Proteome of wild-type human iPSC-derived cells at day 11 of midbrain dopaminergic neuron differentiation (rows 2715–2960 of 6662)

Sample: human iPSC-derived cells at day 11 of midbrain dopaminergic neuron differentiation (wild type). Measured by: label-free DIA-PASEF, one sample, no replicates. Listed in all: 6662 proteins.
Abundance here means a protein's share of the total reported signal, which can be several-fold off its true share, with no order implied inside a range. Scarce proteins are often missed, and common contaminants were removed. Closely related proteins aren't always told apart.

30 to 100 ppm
* AARSD1 (Alanyl-tRNA editing protein Aarsd1)
* ABCF2 (ATP-binding cassette sub-family F member 2)
* ABT1 (Activator of basal transcription 1)
* ACAT1 (Acetyl-CoA acetyltransferase, mitochondrial)
* ACOT9 (Acyl-coenzyme A thioesterase 9, mitochondrial)
* ACOX3 (Peroxisomal acyl-coenzyme A oxidase 3)
* ACY1 (Aminoacylase-1)
* AGPAT5 (1-acyl-sn-glycerol-3-phosphate acyltransferase epsilon)
* AK1 (Adenylate kinase isoenzyme 1)
* AK6 (Adenylate kinase isoenzyme 6)
* AKT1 (RAC-alpha serine/threonine-protein kinase)
* AMZ2 (Archaemetzincin-2)
* ANAPC1 (Anaphase-promoting complex subunit 1)
* ANKRD46 (Ankyrin repeat domain-containing protein 46)
* ANKZF1 (tRNA endonuclease ANKZF1)
* AP3S1 (AP-3 complex subunit sigma-1)
* ARAF (Serine/threonine-protein kinase A-Raf)
* ARHGAP19 (Rho GTPase-activating protein 19)
* ARMC9 (LisH domain-containing protein ARMC9)
* ARPC1B (Actin-related protein 2/3 complex subunit 1B)
* ATP5MJ (ATP synthase F(0) complex subunit j, mitochondrial)
* ATP6V0A2 (V-type proton ATPase 116 kDa subunit a 2)
* B3GAT3 (Galactosylgalactosylxylosylprotein 3-beta-glucuronosyltransferase 3)
* BCAS3 (BCAS3 microtubule associated cell migration factor)
* BCL2L11 (Bcl-2-like protein 11)
* BCL7A (B-cell CLL/lymphoma 7 protein family member A)
* BNIP1 (Vesicle transport protein SEC20)
* BRD3 (Bromodomain-containing protein 3)
* BRIX1 (Ribosome biogenesis protein BRX1 homolog)
* BROX (BRO1 domain-containing protein BROX)
* BRPF3 (Bromodomain and PHD finger-containing protein 3)
* BTBD17 (BTB/POZ domain-containing protein 17)
* C8orf33 (UPF0488 protein C8orf33)
* C9orf78 (Splicing factor C9orf78)
* CALCOCO2 (Calcium-binding and coiled-coil domain-containing protein 2)
* CCDC124 (Coiled-coil domain-containing protein 124)
* CCS (Copper chaperone for superoxide dismutase)
* CD2AP (CD2-associated protein)
* CDC27 (Cell division cycle protein 27 homolog)
* CEP97 (Centrosomal protein of 97 kDa)
* CFL2 (Cofilin-2)
* CLPP (ATP-dependent Clp protease proteolytic subunit, mitochondrial)
* CMBL (Carboxymethylenebutenolidase homolog)
* CNOT1 (CCR4-NOT transcription complex subunit 1)
* COL4A2 (Collagen alpha-2(IV) chain)
* COMMD5 (COMM domain-containing protein 5)
* COX16 (Cytochrome c oxidase assembly protein COX16 homolog, mitochondrial)
* COX20 (Cytochrome c oxidase assembly protein COX20, mitochondrial)
* CPT2 (Carnitine O-palmitoyltransferase 2, mitochondrial)
* CPXM1 (Probable carboxypeptidase X1)
* CUL2 (Cullin-2)
* DCTN3 (Dynactin subunit 3)
* DDX31 (ATP-dependent DNA helicase DDX31)
* DDX56 (Probable ATP-dependent RNA helicase DDX56)
* DHCR7 (7-dehydrocholesterol reductase)
* DHFR (Dihydrofolate reductase)
* DHX36 (ATP-dependent DNA/RNA helicase DHX36)
* DHX57 (Putative ATP-dependent RNA helicase DHX57)
* DICER1 (Endoribonuclease Dicer)
* DLAT (Dihydrolipoyllysine-residue acetyltransferase component of pyruvate dehydrogenase complex, mitochondrial)
* DLG3 (Disks large homolog 3)
* DNAAF10 (Dynein axonemal assembly factor 10)
* DNAJC10 (DnaJ homolog subfamily C member 10)
* DUS3L (tRNA-dihydrouridine(47) synthase [NAD(P)(+)]-like)
* DUSP12 (Dual specificity protein phosphatase 12)
* ECE1 (Endothelin-converting enzyme 1)
* EPHA2 (Ephrin type-A receptor 2)
* EPN2 (Epsin-2)
* ERG28 (Ergosterol biosynthetic protein 28 homolog)
* EXOSC5 (Exosome complex component RRP46)
* FAM120A (Constitutive coactivator of PPAR-gamma-like protein 1)
* FAM3C (Protein FAM3C)
* FBXO3 (F-box only protein 3)
* FKBP7 (Peptidyl-prolyl cis-trans isomerase FKBP7)
* FKBP9 (Peptidyl-prolyl cis-trans isomerase FKBP9)
* FNTA (Protein farnesyltransferase/geranylgeranyltransferase type-1 subunit alpha)
* FUT8 (Alpha-(1,6)-fucosyltransferase)
* GALC (Galactocerebrosidase)
* GATD1 (Glutamine amidotransferase-like class 1 domain-containing protein 1)
* GBA1 (Lysosomal acid glucosylceramidase)
* GDAP1 (Ganglioside-induced differentiation-associated protein 1)
* GLCCI1 (Glucocorticoid-induced transcript 1 protein)
* GLIPR2 (Golgi-associated plant pathogenesis-related protein 1)
* GLRX5 (Glutaredoxin-related protein 5, mitochondrial)
* GLYR1 (Cytokine-like nuclear factor N-PAC)
* GOLGA2 (Golgin subfamily A member 2)
* GOLPH3 (Golgi phosphoprotein 3)
* GRSF1 (G-rich sequence factor 1)
* GUK1 (Guanylate kinase)
* HSPA2 (Heat shock-related 70 kDa protein 2)
* IMP4 (U3 small nucleolar ribonucleoprotein protein IMP4)
* INPPL1 (Phosphatidylinositol 3,4,5-trisphosphate 5-phosphatase 2)
* IPO11 (Importin-11)
* KGD4 (Alpha-ketoglutarate dehydrogenase component 4)
* KIAA1217 (Sickle tail protein homolog)
* KIF20B (Kinesin-like protein KIF20B)
* KIRREL1 (Kin of IRRE-like protein 1)
* LAMA1 (Laminin subunit alpha-1)
* LAMA5 (Laminin subunit alpha-5)
* LAMTOR4 (Ragulator complex protein LAMTOR4)
* LARP7 (La-related protein 7)
* LEO1 (RNA polymerase-associated protein LEO1)
* LSG1 (Large subunit GTPase 1 homolog)
* LUZP1 (Leucine zipper protein 1)
* MAGT1 (Dolichyl-diphosphooligosaccharide--protein glycosyltransferase subunit MAGT1)
* MAK16 (Protein MAK16 homolog)
* MAN2B1 (Lysosomal alpha-mannosidase)
* MAP2K4 (Dual specificity mitogen-activated protein kinase kinase 4)
* MAP3K2 (Mitogen-activated protein kinase kinase kinase 2)
* MAPKAPK2 (MAP kinase-activated protein kinase 2)
* MECP2 (Methyl-CpG-binding protein 2)
* MED20 (Mediator of RNA polymerase II transcription subunit 20)
* MED22 (Mediator of RNA polymerase II transcription subunit 22)
* MFAP1 (Microfibrillar-associated protein 1)
* MPP2 (MAGUK p55 subfamily member 2)
* MRPL1 (Large ribosomal subunit protein uL1m)
* MRPS21 (Small ribosomal subunit protein bS21m)
* MRPS26 (Small ribosomal subunit protein mS26)
* MRTFB (Myocardin-related transcription factor B)
* MVB12A (Multivesicular body subunit 12A)
* MYO1C (Unconventional myosin-Ic)
* NAA10 (N-alpha-acetyltransferase 10)
* NCAPG (Condensin complex subunit 3)
* NCOA5 (Nuclear receptor coactivator 5)
* NDUFA5 (NADH dehydrogenase [ubiquinone] 1 alpha subcomplex subunit 5)
* NDUFC2 (NADH dehydrogenase [ubiquinone] 1 subunit C2)
* NDUFS7 (NADH dehydrogenase [ubiquinone] iron-sulfur protein 7, mitochondrial)
* NDUFV1 (NADH dehydrogenase [ubiquinone] flavoprotein 1, mitochondrial)
* NECTIN2 (Nectin-2)
* NENF (Neudesin)
* NFATC3 (Nuclear factor of activated T-cells, cytoplasmic 3)
* NMD3 (60S ribosomal export protein NMD3)
* NMT1 (Glycylpeptide N-tetradecanoyltransferase 1)
* NMT2 (Glycylpeptide N-tetradecanoyltransferase 2)
* NOMO1 (BOS complex subunit NOMO1)
* NOVA1 (RNA-binding protein Nova-1)
* NOVA2 (RNA-binding protein Nova-2)
* NT5DC2 (5'-nucleotidase domain-containing protein 2)
* NUDT2 (Bis(5'-nucleosyl)-tetraphosphatase [asymmetrical])
* NUP85 (Nuclear pore complex protein Nup85)
* OAT (Ornithine aminotransferase, mitochondrial)
* ORC2 (Origin recognition complex subunit 2)
* OSBPL11 (Oxysterol-binding protein-related protein 11)
* OSBPL8 (Oxysterol-binding protein-related protein 8)
* OSTM1 (Osteopetrosis-associated transmembrane protein 1)
* PAN2 (PAN2-PAN3 deadenylation complex catalytic subunit PAN2)
* PBK (Lymphokine-activated killer T-cell-originated protein kinase)
* PCID2 (PCI domain-containing protein 2)
* PDCL3 (Phosducin-like protein 3)
* PDXDC1 (Pyridoxal-dependent decarboxylase domain-containing protein 1)
* PGP (Glycerol-3-phosphate phosphatase)
* PHF23 (PHD finger protein 23)
* PIGU (GPI-anchor transamidase component PIGU)
* PIH1D1 (PIH1 domain-containing protein 1)
* PIP4K2A (Phosphatidylinositol 5-phosphate 4-kinase type-2 alpha)
* PITHD1 (PITH domain-containing protein 1)
* PLS1 (Plastin-1)
* PMPCA (Mitochondrial-processing peptidase subunit alpha)
* PNISR (Arginine/serine-rich protein PNISR)
* PNO1 (RNA-binding protein PNO1)
* POLD3 (DNA polymerase delta subunit 3)
* POLE4 (DNA polymerase epsilon subunit 4)
* POLR2C (DNA-directed RNA polymerase II subunit RPB3)
* PPIL2 (RING-type E3 ubiquitin-protein ligase PPIL2)
* PPM1B (Protein phosphatase 1B)
* PPP4R2 (Serine/threonine-protein phosphatase 4 regulatory subunit 2)
* PRRC2C (Protein PRRC2C)
* PTBP3 (Polypyrimidine tract-binding protein 3)
* PTCD3 (Small ribosomal subunit protein mS39)
* PTPN1 (Tyrosine-protein phosphatase non-receptor type 1)
* PTPN12 (Tyrosine-protein phosphatase non-receptor type 12)
* Q6ZSR9 (Uncharacterized protein FLJ45252)
* QTRT2 (Queuine tRNA-ribosyltransferase accessory subunit 2)
* RAB23 (Ras-related protein Rab-23)
* RAB31 (Ras-related protein Rab-31)
* RAB3B (Ras-related protein Rab-3B)
* RABGGTA (Geranylgeranyl transferase type-2 subunit alpha)
* RAC3 (Ras-related C3 botulinum toxin substrate 3)
* RAI1 (Retinoic acid-induced protein 1)
* RAI14 (Ankycorbin)
* RAP2B (Ras-related protein Rap-2b)
* RBM15 (RNA-binding protein 15)
* RBMS1 (RNA-binding motif, single-stranded-interacting protein 1)
* RCL1 (RNA 3'-terminal phosphate cyclase-like protein)
* RILPL1 (RILP-like protein 1)
* RIOK3 (Serine/threonine-protein kinase RIO3)
* RMDN1 (Regulator of microtubule dynamics protein 1)
* RNF7 (RING-box protein 2)
* RRAGA (Ras-related GTP-binding protein A)
* RRP1 (Ribosomal RNA processing protein 1 homolog A)
* RSU1 (Ras suppressor protein 1)
* RXRA (Retinoic acid receptor RXR-alpha)
* SARDH (Sarcosine dehydrogenase, mitochondrial)
* SCFD2 (Sec1 family domain-containing protein 2)
* SCRIB (Protein scribble homolog)
* SCYL1 (N-terminal kinase-like protein)
* SEC24D (Protein transport protein Sec24D)
* SHPK (Sedoheptulokinase)
* SKA3 (Spindle and kinetochore-associated protein 3)
* SKIC3 (Superkiller complex protein 3)
* SLC12A2 (Solute carrier family 12 member 2)
* SLC25A1 (Tricarboxylate transport protein, mitochondrial)
* SLC5A6 (Sodium-dependent multivitamin transporter)
* SMARCA1 (SWI/SNF-related matrix-associated actin-dependent regulator of chromatin subfamily A member 1)
* SMARCC2 (SWI/SNF complex subunit SMARCC2)
* SMPD4 (Sphingomyelin phosphodiesterase 4)
* SNX9 (Sorting nexin-9)
* SQLE (Squalene monooxygenase)
* SRSF10 (Serine/arginine-rich splicing factor 10)
* TARBP2 (RISC-loading complex subunit TARBP2)
* TATDN1 (Deoxyribonuclease TATDN1)
* TBK1 (Serine/threonine-protein kinase TBK1)
* TBL2 (Transducin beta-like protein 2)
* TECR (Very-long-chain enoyl-CoA reductase)
* THOC3 (THO complex subunit 3)
* TIMM9 (Mitochondrial import inner membrane translocase subunit Tim9)
* TM7SF3 (Transmembrane 7 superfamily member 3)
* TM9SF2 (Transmembrane 9 superfamily member 2)
* TMCO1 (Calcium load-activated calcium channel)
* TMEM177 (Transmembrane protein 177)
* TNC (Tenascin)
* TRIP11 (Thyroid receptor-interacting protein 11)
* TRIP4 (Activating signal cointegrator 1)
* TRMT61A (tRNA (adenine(58)-N(1))-methyltransferase catalytic subunit TRMT61A)
* TSC22D4 (TSC22 domain family protein 4)
* TUBGCP5 (Gamma-tubulin complex component 5)
* UAP1 (UDP-N-acetylhexosamine pyrophosphorylase)
* UBE4A (Ubiquitin conjugation factor E4 A)
* UBQLN2 (Ubiquilin-2)
* UFD1 (Ubiquitin recognition factor in ER-associated degradation protein 1)
* UHRF1 (E3 ubiquitin-protein ligase UHRF1)
* UMPS (Uridine 5'-monophosphate synthase)
* USP28 (Ubiquitin carboxyl-terminal hydrolase 28)
* UTP18 (U3 small nucleolar RNA-associated protein 18 homolog)
* UTRN (Utrophin)
* VPS36 (Vacuolar protein-sorting-associated protein 36)
* VPS53 (Vacuolar protein sorting-associated protein 53 homolog)
* WDR43 (WD repeat-containing protein 43)
* WNK1 (Serine/threonine-protein kinase WNK1)
* XPO4 (Exportin-4)
* YEATS4 (YEATS domain-containing protein 4)
* ZMYM4 (Zinc finger MYM-type protein 4)
* ZNF24 (Zinc finger protein 24)
* ZNF384 (Zinc finger protein 384)
* ZNF574 (Zinc finger protein 574)
* ZNF706 (Zinc finger protein 706)